CG8654-RA (GH28654p), Drosophila melanogaster

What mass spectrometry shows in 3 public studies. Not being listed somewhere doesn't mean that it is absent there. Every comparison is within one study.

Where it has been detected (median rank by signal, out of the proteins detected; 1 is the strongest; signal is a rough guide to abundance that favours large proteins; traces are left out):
• testis [no. 2000 of 5700 (1 study)]
• larva [no. 3100 of 5100 (2 studies, 2900 to 3300)]
• prepupa [no. 3600 of 6900 (1 study)]

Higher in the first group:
• POLγ exonuclease-deficient mtDNA mutator vs tamas wild-type control — fat body of third instar Drosophila melanogaster larvae — 7.5-fold (n=4)
• POLγ exonuclease-deficient mtDNA mutator vs tamas wild-type control — whole third instar Drosophila melanogaster larvae — 3.2-fold (n=4)
• Lsp2 knockdown vs control — Drosophila melanogaster prepupae — 1.8-fold (n=6)